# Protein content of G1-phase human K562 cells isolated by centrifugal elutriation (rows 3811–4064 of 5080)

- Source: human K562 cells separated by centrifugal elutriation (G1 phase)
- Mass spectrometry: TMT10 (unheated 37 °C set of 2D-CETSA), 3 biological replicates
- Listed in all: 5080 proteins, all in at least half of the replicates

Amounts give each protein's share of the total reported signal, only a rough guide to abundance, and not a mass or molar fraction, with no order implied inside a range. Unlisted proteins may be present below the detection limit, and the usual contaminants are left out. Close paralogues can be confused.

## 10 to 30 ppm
- AAK1 AP2-associated protein kinase 1
- AIFM2 Ferroptosis suppressor protein 1
- ALDH6A1 Methylmalonate-semialdehyde/malonate-semialdehyde dehydrogenase [acylating], mitochondrial
- ALG1 Chitobiosyldiphosphodolichol beta-mannosyltransferase
- AMDHD2 N-acetylglucosamine-6-phosphate deacetylase
- ANAPC10 Anaphase-promoting complex subunit 10
- ANKRD35 Ankyrin repeat domain-containing protein 35
- AP3S1 AP-3 complex subunit sigma-1
- APOBEC3C DNA dC->dU-editing enzyme APOBEC-3C
- ARFIP2 Arfaptin-2
- ARL4A ADP-ribosylation factor-like protein 4A
- ATE1 Arginyl-tRNA--protein transferase 1
- ATP2A3 Sarcoplasmic/endoplasmic reticulum calcium ATPase 3
- ATPAF1 ATP synthase mitochondrial F1 complex assembly factor 1
- BACH1 Transcription regulator protein BACH1
- BAG4 BAG family molecular chaperone regulator 4
- BAZ2A Bromodomain adjacent to zinc finger domain protein 2A
- BLM RecQ-like DNA helicase BLM
- BLOC1S4 Biogenesis of lysosome-related organelles complex 1 subunit 4
- BMS1 Ribosome biogenesis protein BMS1 homolog
- BRMS1 Breast cancer metastasis-suppressor 1
- C5orf24 UPF0461 protein C5orf24
- CACUL1 CDK2-associated and cullin domain-containing protein 1
- CASP9 Caspase-9
- CD320 CD320 antigen
- CD59 CD59 glycoprotein
- CDC42EP1 Cdc42 effector protein 1
- CDC42EP4 Cdc42 effector protein 4
- CDK2AP2 Cyclin-dependent kinase 2-associated protein 2
- CEP76 Centrosomal protein of 76 kDa
- CIAO2A Cytosolic iron-sulfur assembly component 2A
- CISD2 CDGSH iron-sulfur domain-containing protein 2
- CNNM3 Metal transporter CNNM3
- COLGALT2 Procollagen galactosyltransferase 2
- CORO1A Coronin-1A
- CPD Carboxypeptidase D
- CPSF4 Cleavage and polyadenylation specificity factor subunit 4
- CTSH Pro-cathepsin H
- CUTC Copper homeostasis protein cutC homolog
- CWF19L2 CWF19-like protein 2
- CYBA Cytochrome b-245 light chain
- DCAF8 DDB1- and CUL4-associated factor 8
- DCUN1D4 DCN1-like protein 4
- DDX51 ATP-dependent RNA helicase DDX51
- DDX54 ATP-dependent RNA helicase DDX54
- DHRS4 Dehydrogenase/reductase SDR family member 4
- DHX57 Putative ATP-dependent RNA helicase DHX57
- DHX8 ATP-dependent RNA helicase DHX8
- DNAJC5 DnaJ homolog subfamily C member 5
- DNMT3A DNA (cytosine-5)-methyltransferase 3A
- DPY30 Protein dpy-30 homolog
- DSCC1 Sister chromatid cohesion protein DCC1
- DTWD1 tRNA-uridine aminocarboxypropyltransferase 1
- DUS1L tRNA-dihydrouridine(16/17) synthase [NAD(P)(+)]-like
- E2F3 Transcription factor E2F3
- EDRF1 Erythroid differentiation-related factor 1
- EIPR1 EARP and GARP complex-interacting protein 1
- ERLEC1 Endoplasmic reticulum lectin 1
- FAM91A1 Protein FAM91A1
- FANCB Fanconi anemia group B protein
- FBH1 F-box DNA helicase 1
- FBXL18 F-box/LRR-repeat protein 18
- FCHO2 F-BAR domain only protein 2
- FDX1 Adrenodoxin, mitochondrial
- FHL2 Four and a half LIM domains protein 2
- FOXK2 Forkhead box protein K2
- GDPGP1 GDP-D-glucose phosphorylase 1
- GLTP Glycolipid transfer protein
- GMEB2 Glucocorticoid modulatory element-binding protein 2
- GNPDA2 Glucosamine-6-phosphate deaminase 2
- GOLGB1 Golgin subfamily B member 1
- GPAT3 Glycerol-3-phosphate acyltransferase 3
- GPS2 G protein pathway suppressor 2
- GYPC Glycophorin-C
- GYS1 Glycogen [starch] synthase, muscle
- HACD3 Very-long-chain (3R)-3-hydroxyacyl-CoA dehydratase 3
- HDAC4 Histone deacetylase 4
- HEATR5B HEAT repeat-containing protein 5B
- HEMK2 Methyltransferase HEMK2
- HINT3 Adenosine 5'-monophosphoramidase HINT3
- HM13 Signal peptide peptidase
- HOXB4 Homeobox protein Hox-B4
- ICAM1 Intercellular adhesion molecule 1
- IFT122 Intraflagellar transport protein 122 homolog
- IMP3 U3 small nucleolar ribonucleoprotein protein IMP3
- IMP4 U3 small nucleolar ribonucleoprotein protein IMP4
- ING3 Inhibitor of growth protein 3
- INTS12 Integrator complex subunit 12
- ISCA1 Iron-sulfur cluster assembly 1 homolog, mitochondrial
- KIAA0513 Uncharacterized protein KIAA0513
- KIF13A Kinesin-like protein KIF13A
- KIF23 Kinesin-like protein KIF23
- KIF5A Kinesin heavy chain isoform 5A
- KIN DNA/RNA-binding protein KIN17
- LAMTOR1 Ragulator complex protein LAMTOR1
- LCMT1 Leucine carboxyl methyltransferase 1
- LGALS8 Galectin-8
- LPCAT1 Lysophosphatidylcholine acyltransferase 1
- LRRC42 Leucine-rich repeat-containing protein 42
- LSM14B Protein LSM14 homolog B
- LYRM7 Complex III assembly factor LYRM7
- LZTR1 Leucine-zipper-like transcriptional regulator 1
- M6PR Cation-dependent mannose-6-phosphate receptor
- MAFG Transcription factor MafG
- MAGEB1 Melanoma-associated antigen B1
- MAN2C1 Alpha-mannosidase 2C1
- MAP1LC3B2 Microtubule-associated protein 1 light chain 3 beta 2
- MAP4K5 Mitogen-activated protein kinase kinase kinase kinase 5
- MARK2 Serine/threonine-protein kinase MARK2
- MCAT Malonyl-CoA-acyl carrier protein transacylase, mitochondrial
- MCM10 Protein MCM10 homolog
- MDP1 Magnesium-dependent phosphatase 1
- MED6 Mediator of RNA polymerase II transcription subunit 6
- MEIS1 Homeobox protein Meis1
- MIA2 Melanoma inhibitory activity protein 2
- MIEF1 Mitochondrial dynamics protein MIEF1
- MIF4GD MIF4G domain-containing protein
- MINDY4 Probable ubiquitin carboxyl-terminal hydrolase MINDY-4
- MKNK1 MAP kinase-interacting serine/threonine-protein kinase 1
- MMACHC Cyanocobalamin reductase / alkylcobalamin dealkylase
- MOB3B MOB kinase activator 3B
- MPHOSPH6 M-phase phosphoprotein 6
- MRPL18 Large ribosomal subunit protein uL18m
- MRPL40 Large ribosomal subunit protein mL40
- MRPS18C Small ribosomal subunit protein bS18m
- MTCH2 Mitochondrial carrier homolog 2
- MTCL2 Microtubule cross-linking factor 2
- NAA11 N-alpha-acetyltransferase 11
- NAF1 H/ACA ribonucleoprotein complex non-core subunit NAF1
- NAGA Alpha-N-acetylgalactosaminidase
- NCOA3 Nuclear receptor coactivator 3
- NCS1 Neuronal calcium sensor 1
- NDUFS7 NADH dehydrogenase [ubiquinone] iron-sulfur protein 7, mitochondrial
- NDUFS8 NADH dehydrogenase [ubiquinone] iron-sulfur protein 8, mitochondrial
- NGLY1 Peptide-N(4)-(N-acetyl-beta-glucosaminyl)asparagine amidase
- NHEJ1 Non-homologous end-joining factor 1
- NHP2 H/ACA ribonucleoprotein complex subunit 2
- NME2P1 Putative nucleoside diphosphate kinase
- NOC4L Nucleolar complex protein 4 homolog
- NRBF2 Nuclear receptor-binding factor 2
- NSMAF Protein FAN
- NUDT16 U8 snoRNA-decapping enzyme
- NUDT2 Bis(5'-nucleosyl)-tetraphosphatase [asymmetrical]
- OIP5 Protein Mis18-beta
- OTUD7B OTU domain-containing protein 7B
- PARD3 Partitioning defective 3 homolog
- PCTP Phosphatidylcholine transfer protein
- PGM2L1 Glucose 1,6-bisphosphate synthase
- PHKA2 Phosphorylase b kinase regulatory subunit alpha, liver isoform
- PICK1 PRKCA-binding protein
- PJA2 E3 ubiquitin-protein ligase Praja-2
- PLBD1 Phospholipase B-like 1
- PNMA8A Paraneoplastic antigen-like protein 8A
- PNPO Pyridoxine-5'-phosphate oxidase
- POGK Pogo transposable element with KRAB domain
- POLR2I DNA-directed RNA polymerase II subunit RPB9
- POP7 Ribonuclease P protein subunit p20
- PPP1R12C Protein phosphatase 1 regulatory subunit 12C
- PPP6R2 Serine/threonine-protein phosphatase 6 regulatory subunit 2
- PREB Guanine nucleotide-exchange factor SEC12
- PRKAB1 5'-AMP-activated protein kinase subunit beta-1
- PRORP Mitochondrial ribonuclease P catalytic subunit
- PSMB9 Proteasome subunit beta type-9
- PTP4A2 Protein tyrosine phosphatase type IVA 2
- PTPMT1 Phosphatidylglycerophosphatase and protein-tyrosine phosphatase 1
- RABEP2 Rab GTPase-binding effector protein 2
- RABIF Guanine nucleotide exchange factor MSS4
- RALBP1 RalA-binding protein 1
- RENBP N-acylglucosamine 2-epimerase
- RILP Rab-interacting lysosomal protein
- RNASEH2C Ribonuclease H2 subunit C
- RNF123 E3 ubiquitin-protein ligase RNF123
- RNF220 E3 ubiquitin-protein ligase RNF220
- RPS15 Small ribosomal subunit protein uS19
- RRAGB Ras-related GTP-binding protein B
- RRAS2 Ras-related protein R-Ras2
- SCAMP4 Secretory carrier-associated membrane protein 4
- SCRN3 Secernin-3
- SETD1A Histone-lysine N-methyltransferase SETD1A
- SFXN1 Sideroflexin-1
- SH3BP5L SH3 domain-binding protein 5-like
- SLC30A1 Proton-coupled zinc antiporter SLC30A1
- SMAD5 Mothers against decapentaplegic homolog 5
- SNCA Alpha-synuclein
- SORT1 Sortilin
- SPA17 Sperm surface protein Sp17
- SPDL1 Protein Spindly
- SRR Serine racemase
- SRXN1 Sulfiredoxin-1
- SSBP3 Single-stranded DNA-binding protein 3
- STAM2 Signal transducing adapter molecule 2
- STX18 Syntaxin-18
- STXBP4 Syntaxin-binding protein 4
- SULT1A3 Sulfotransferase 1A3
- SURF4 Surfeit locus protein 4
- SWAP70 Switch-associated protein 70
- SYNE1 Nesprin-1
- TAF7 Transcription initiation factor TFIID subunit 7
- TECR Very-long-chain enoyl-CoA reductase
- TEX10 Testis-expressed protein 10
- TFAP4 Transcription factor AP-4
- TFDP1 Transcription factor Dp-1
- TFIP11 Tuftelin-interacting protein 11
- THAP12 52 kDa repressor of the inhibitor of the protein kinase
- TMED10 Transmembrane emp24 domain-containing protein 10
- TMEM30A Cell cycle control protein 50A
- TMEM9 Proton-transporting V-type ATPase complex assembly regulator TMEM9
- TMX2 Thioredoxin-related transmembrane protein 2
- TNFAIP2 Tumor necrosis factor alpha-induced protein 2
- TOM1 Target of Myb1 membrane trafficking protein
- TOM1L1 TOM1-like protein 1
- TOR1B Torsin-1B
- TRAPPC1 Trafficking protein particle complex subunit 1
- TRAPPC6B Trafficking protein particle complex subunit 6B
- TRMT61A tRNA (adenine(58)-N(1))-methyltransferase catalytic subunit TRMT61A
- TRPV2 Transient receptor potential cation channel subfamily V member 2
- TSC22D1 TSC22 domain family protein 1
- TSEN15 tRNA-splicing endonuclease subunit Sen15
- TTI1 TELO2-interacting protein 1 homolog
- TUBB8 Tubulin beta-8 chain
- TUBGCP3 Gamma-tubulin complex component 3
- UBE2D2 Ubiquitin-conjugating enzyme E2 D2
- UBQLN2 Ubiquilin-2
- UBXN4 UBX domain-containing protein 4
- UCK1 Uridine-cytidine kinase 1
- UEVLD Ubiquitin-conjugating enzyme E2 variant 3
- UNC119B Protein unc-119 homolog B
- UQCC1 Ubiquinol-cytochrome c reductase complex assembly factor 1
- USF2 Upstream stimulatory factor 2
- UTP15 U3 small nucleolar RNA-associated protein 15 homolog
- VAMP2 Vesicle-associated membrane protein 2
- VPS39 Vam6/Vps39-like protein
- WASL Actin nucleation-promoting factor WASL
- WDR35 WD repeat-containing protein 35
- WDR62 WD repeat-containing protein 62
- WDR74 WD repeat-containing protein 74
- XRCC4 DNA repair protein XRCC4
- YME1L1 ATP-dependent zinc metalloprotease YME1L1
- ZDHHC5 Palmitoyltransferase ZDHHC5
- ZFC3H1 Zinc finger C3H1 domain-containing protein
- ZFP91 E3 ubiquitin-protein ligase ZFP91
- ZGPAT Zinc finger CCCH-type with G patch domain-containing protein
- ZMIZ2 Zinc finger MIZ domain-containing protein 2
- ZNF24 Zinc finger protein 24
- ZNF316 Zinc finger protein 316
- ZNF346 Zinc finger protein 346
- ZNF384 Zinc finger protein 384
- ZNF430 Zinc finger protein 430
- ZNF512 Zinc finger protein 512
- ZNF574 Zinc finger protein 574
- ZNF595 Zinc finger protein 595
- ZNF830 Zinc finger protein 830
- ZNG1A Zinc-regulated GTPase metalloprotein activator 1A
- ZRSR2P1 U2 small nuclear ribonucleoprotein auxiliary factor 35 kDa subunit-related protein 1